**Rap1gap (Rap1 GTPase-activating protein 1), Mus musculus**

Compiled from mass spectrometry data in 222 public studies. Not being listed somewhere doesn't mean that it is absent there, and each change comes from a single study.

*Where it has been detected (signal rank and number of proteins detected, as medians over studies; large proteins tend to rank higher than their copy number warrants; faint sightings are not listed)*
striatum; #580 of 5100 (9 studies, middle half 580 to 720)
thalamus; #640 of 5200 (2 studies, 600 to 680)
submandibular gland; #660 of 3900 (1 study)
hippocampal graft (Homo sapiens with Mus musculus); #1100 of 7600 (1 study)
midbrain; #890 of 5100 (1 study)
prefrontal cortex; #940 of 5600 (4 studies, 710 to 3500)
ventral tegmental area; #730 of 3200 (1 study)
frontal cortex; #920 of 4200 (3 studies, 920 to 1500)
cerebral cortex; #1000 of 4800 (14 studies, middle half 820 to 1600)
spinal cord stem cell cultures; #1100 of 4900 (1 study)
dentate gyrus; #970 of 3800 (2 studies, 800 to 1100)
brain; #1100 of 4400 (47 studies, middle half 900 to 1300)
sublingual gland; #1000 of 3900 (1 study)
corpus callosum; #1200 of 5100 (2 studies, 890 to 1400)
nucleus accumbens; #680 of 1700 (4 studies, 470 to 1300)
caudate putamen; #630 of 1500 (1 study)
primary neurons; #1600 of 9200 (1 study)
pancreas; #1200 of 4800 (4 studies, 430 to 1600)
hypothalamus; #1100 of 3900 (9 studies, middle half 1000 to 1700)
medial forebrain bundle; #710 of 1500 (1 study)
brainstem; #1300 of 5000 (2 studies)
cerebellum; #1500 of 5500 (9 studies, middle half 1300 to 1800)
cortex; #1300 of 4200 (3 studies, 840 to 2400)
ventral mesencephalon; #780 of 1500 (1 study)
hippocampus; #1400 of 4200 (40 studies, middle half 1100 to 1700)
cone photoreceptors; #730 of 1100 (1 study)
cortical neurons; #1900 of 5400 (6 studies, 1400 to 3200)
medial prefrontal cortex; #1300 of 2400 (1 study)
spinal cord; #1500 of 3300 (5 studies, 950 to 1600)
retina; #1800 of 4600 (8 studies, middle half 1400 to 2100)
hippocampal CA pyramidal cell layer; #1600 of 3800 (1 study)
mixed forebrain culture; #1500 of 3300 (1 study)
astrocytes; #2200 of 6200 (1 study)
motor cortex; #1200 of 2100 (1 study)
neural retina; #2200 of 6200 (2 studies, 1500 to 2900)
forebrain excitatory neurons; #1900 of 4700 (1 study)
cultured hippocampal neurons; #1900 of 4400 (1 study)
quadriceps muscle; #1600 of 3100 (1 study)
forebrain; #1900 of 4700 (2 studies, 1000 to 2800)
pancreatic epithelial cells; #2100 of 5400 (1 study)
large intestine; #2500 of 7300 (1 study)
hippocampal neurons; #2700 of 7300 (2 studies)
dentate gyrus granule cell layer; #1900 of 3700 (1 study)
dorsal root ganglion; #3000 of 8800 (2 studies, 3000 to 3100)
cortico-hippocampal neurons; #2000 of 3800 (1 study)
pancreatic islets; #2900 of 7200 (4 studies, 2800 to 3100)
Paneth cells (Mus musculus with Salmonella enterica); #2400 of 4600 (1 study)
sciatic nerve; #2500 of 4900 (4 studies, 1900 to 4300)
Paneth cells; #2400 of 4600 (1 study)
E0771 cells; #2800 of 6000 (1 study)
kidney; #2800 of 6000 (13 studies, middle half 2200 to 3700)
ML-1 cells; #3100 of 7000 (1 study)
mini-oocytes; #2900 of 6000 (1 study)
alveolar type 2 cells; #2300 of 3700 (1 study)
circle of Willis; #2500 of 4000 (1 study)
lung adenocarcinoma cells; #3000 of 5500 (1 study)
cortical GFP-negative cells; #2800 of 4700 (1 study)
intestinal crypts; #2600 of 4100 (1 study)
cortical cultures (Mus musculus with Human alphaherpesvirus 1); #2600 of 4100 (1 study)
proximal colon; #3200 of 5900 (1 study)
stomach; #3700 of 7700 (3 studies, 3600 to 4600)
colon; #4000 of 8800 (3 studies, 3400 to 4900)
spinal cord neural stem cells; #3200 of 5400 (1 study)
cortical cultures; #2900 of 4200 (1 study)
lung tumor; #3000 of 4400 (1 study)
lung; #4000 of 7700 (6 studies, 900 to 5400)
kidney tubules; #3700 of 6600 (1 study)
MIN6 cells; #4600 of 8300 (1 study)
mammary xenograft tumor (Homo sapiens with Mus musculus); #4800 of 8100 (1 study)
colon epithelial cells; #4700 of 7700 (1 study)
intestinal epithelial cells; #4800 of 7300 (1 study)
podocytes; #5200 of 7400 (1 study)
glomeruli; #6200 of 9700 (1 study)

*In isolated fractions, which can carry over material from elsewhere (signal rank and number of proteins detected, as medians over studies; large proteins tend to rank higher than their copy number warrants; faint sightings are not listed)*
striatum, synaptosomes; #630 of 7800 (1 study)
cerebral cortex, synaptoneurosomes; #1000 of 8600 (1 study)
cerebral cortex, cytosol; #1100 of 8200 (1 study)
striatum, synaptic membranes; #670 of 3000 (1 study)
cerebellum, synaptic membranes; #690 of 3000 (1 study)
hippocampus, cytosol; #1200 of 7800 (1 study)
brain, synaptoneurosomes; #940 of 4300 (1 study)
brain, synaptic vesicles; #920 of 3100 (1 study)
prefrontal cortex, synaptic membranes; #910 of 3100 (1 study)
brain, membranes; #1300 of 4600 (1 study)
cerebral cortex, synaptosomes; #1600 of 6400 (2 studies, 1400 to 1900)
hippocampus, synaptosomes; #1800 of 6600 (2 studies, 1400 to 2300)

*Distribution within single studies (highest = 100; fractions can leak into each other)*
brain 100, kidney 51, liver 22
brain 100, kidney 35, liver 23
brain 100, large intestine 26, kidney 20, stomach 16, down to lung 12
dorsal spinal cord 100, sciatic nerve 41, dorsal root ganglion 40
striatum 100, tectum 76, frontal cortex 75, septum 67, down to cerebellum 46

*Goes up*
4 weeks vs 1 week of age [brain of C57BL/6J mice]: 1.6x (n=9)
Kras G12D induction (doxycycline 24 h) vs uninduced [mouse iKras pancreatic ductal adenocarcinoma cells]: 2.1x (n=2)
4 weeks vs 1 week of age [kidney of C57BL/6J mice]: 2.6x (n=10)
P0 vs E17 [neocortex lysate of CD-1 mice]: 2.7x (n=3)
cold (5 °C) vs thermoneutral (30 °C), 3 weeks [subcutaneous white adipose tissue of male C57BL/6J mice]: quantified only in sWAT cold (n=5)

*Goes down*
Ndufs4 knockout vs non-targeting control [allograft tumors of mouse melanoma cells grown in C57BL/6 mice]: 1.4x (n=4)
cerulein-induced acute pancreatitis vs sham [pancreas of mice]: 2.3x (n=6)
treated vs untreated [proximal colon of mice]: 1.8x (n=8)
4 weeks vs 1 week of age [spleen of C57BL/6J mice]: 10x (n=10)
R6/2 vs non-carrier, both with astrocyte-targeted ZFP [striatum of mice]: quantified only in Astrocyte ZFP wild-type striatum (n=3)

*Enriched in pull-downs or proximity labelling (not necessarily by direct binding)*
APEX2 labeling vs APEX2-negative control [streptavidin pull-downs from medial forebrain bundle of adult mice with APEX2 expressed in dopaminergic neurons]: quantified only in MFB APEX2 (n=4)
anti-DDX41 pull-down from wild-type vs IgG control pull-down [anti-DDX41 or IgG immunoprecipitates from mouse retina]: 4.3x (n=4)
APEX2 labeling vs APEX2-negative control [streptavidin pull-downs from ventral midbrain of adult mice with APEX2 expressed in dopaminergic neurons]: quantified only in VM APEX2 (n=4)

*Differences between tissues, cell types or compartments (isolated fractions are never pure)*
brain capillary fraction vs whole brain lysate [Mus musculus]: 2.6x lower (n=4)
isolated brain endothelial cells vs full brain tissue [Mus musculus]: 370x lower (n=4)
cerebellum vs frontal cortex [Mus musculus]: 1.7x lower (n=8)
GFP-positive interneurons vs GFP-negative cells, both sham [Mus musculus]: 1.6x higher (n=6)
distal vs proximal colon epithelium [Mus musculus]: quantified only in proximal colon (n=4)
dorsal spinal cord vs dorsal root ganglia [Mus musculus]: 2.5x higher (n=6)
kidney vs brain [Mus musculus]: 2x lower (n=2)
kidney vs brain [Mus musculus]: 2.9x lower (n=2)
kidney vs liver, ZT4 [Mus musculus nuclear extract]: quantified only in Kidney ZT4 (n=3)
kidney vs liver, ZT7 [Mus musculus nuclear extract]: quantified only in Kidney ZT7 (n=3)
kidney vs liver, ZT10 [Mus musculus nuclear extract]: quantified only in Kidney ZT10 (n=3)
liver vs brain [Mus musculus]: 4.5x lower (n=2)
liver vs brain [Mus musculus]: 4.4x lower (n=2)

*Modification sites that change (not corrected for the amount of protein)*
S462 phosphorylation (A2ALS5): high KCl (56 mM, 5 min) vs low KCl (5.6 mM, 5 min) [cultured hippocampal neurons from mouse embryos (DIV21)]: 1.7x lower (n=4)
S484 phosphorylation (A2ALS5): P301S (PS19) tauopathy model vs wild type [brain (anterior left hemisphere) of mice]: 2.7x higher (n=4)
S484 phosphorylation (P47736): 4OHT induction of cRAF-ErT2 (2 h) vs non-induced, both with DMSO [Erk1-knockout, Erk2-null mouse embryonic stem cells expressing analogue-sensitive Erk2 Q103A and inducible cRAF-ErT2]: 1.5x higher (n=3)
S484 phosphorylation (A2ALS5): Fgfr2 lacking exon 18 vs full-length Fgfr2 [mouse NMuMG mammary epithelial cells stably expressing the indicated construct]: 3.6x higher (n=4)
S484 phosphorylation (A2ALS5): Fgfr2 lacking exon 18 fused to Bicc1 vs full-length Fgfr2 fused to Bicc1 [mouse NMuMG mammary epithelial cells stably expressing the indicated construct]: 5.3x higher (n=3)
S495 phosphorylation (A2ALS5): high KCl (56 mM, 5 min) vs low KCl (5.6 mM, 5 min) [cultured hippocampal neurons from mouse embryos (DIV21)]: 1.7x lower (n=4)
S498 phosphorylation (A2ALS5): high KCl (56 mM, 5 min) vs low KCl (5.6 mM, 5 min) [cultured hippocampal neurons from mouse embryos (DIV21)]: 1.4x lower (n=4)
S542 phosphorylation (A2ALS5): P301S (PS19) tauopathy model vs wild type [brain (anterior left hemisphere) of mice]: 3.4x lower (n=4)
S542 phosphorylation (A2ALS5): high KCl (56 mM, 5 min) vs low KCl (5.6 mM, 5 min) [cultured hippocampal neurons from mouse embryos (DIV21)]: 2x higher (n=4)
Y170 phosphotyrosine (A2ALS5): Fgfr2 lacking exon 18 vs full-length Fgfr2 [mouse NMuMG mammary epithelial cells stably expressing the indicated construct]: quantified only in Fgfr2-dE18 (n=3)